Title: Aspartate beta-hydroxylase (ASPH), Sus scrofa

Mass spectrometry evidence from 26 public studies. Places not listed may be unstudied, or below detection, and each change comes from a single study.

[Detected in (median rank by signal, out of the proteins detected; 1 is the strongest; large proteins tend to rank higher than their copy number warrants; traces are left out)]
- endometrium	rank 280 of 5100 (1 study)
- breast	rank 220 of 2200 (1 study)
- fermented sausage (Sus scrofa with Lactococcus lactis)	rank 270 of 1900 (1 study)
- anterior pituitary cells	rank 500 of 6400 (1 study)
- longissimus dorsi muscle	rank 470 of 5100 (1 study)
- granulosa cells	rank 460 of 3700 (2 studies, 110 to 820)
- bladder urothelium	rank 220 of 490 (1 study)
- articular cartilage	rank 270 of 520 (1 study)
- skeletal muscle	rank 380 of 780 (1 study)
- pancreatic ductal organoids	rank 1300 of 8300 (1 study)
- vocal fold	rank 610 of 1600 (1 study)
- airway leukocytes	rank 850 of 2400 (1 study)
- pituitary gland	rank 1400 of 6400 (1 study)
- skeletal muscle	rank 1000 of 3000 (1 study)
- small intestine submucosa	rank 680 of 1300 (1 study)
- proximal colon	rank 1100 of 3500 (1 study)
- ileum	rank 1100 of 3300 (1 study)
- liver	rank 1500 of 5600 (1 study)
- artery	rank 920 of 2100 (1 study)
- distal colon	rank 1100 of 3200 (1 study)
- sperm	rank 860 of 1700 (1 study)
- lung	rank 1500 of 4200 (2 studies, 1300 to 1700)
- stomach pylorus	rank 1300 of 3000 (1 study)
- cecum	rank 1400 of 3500 (1 study)
- heart left ventricle	rank 1500 of 3500 (1 study)
- kidney	rank 1500 of 3300 (1 study)
- stomach fundus	rank 1300 of 2400 (1 study)
- jejunum	rank 1600 of 3500 (1 study)
- lung lower lobe	rank 1600 of 3200 (1 study)
- lung upper lobe	rank 1600 of 2900 (1 study)
- pancreas	rank 2400 of 6500 (2 studies, 2200 to 2600)
- duodenum	rank 1900 of 3500 (1 study)
- left atrium	rank 2500 of 5200 (1 study)
- right atrium	rank 2700 of 5200 (1 study)
- lung	rank 2800 of 4600 (1 study)
- right ventricle	rank 3000 of 5000 (1 study)
- left ventricle	rank 3100 of 5000 (1 study)

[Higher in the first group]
- longissimus dorsi muscle of large-body Lijiang pigs; 6 months vs 0 months old, large-body Lijiang pigs: 3.1× (n=3)
- longissimus dorsi muscle of small-body Lijiang pigs; 6 months vs 0 months old, small-body Lijiang pigs: 2.9× (n=3)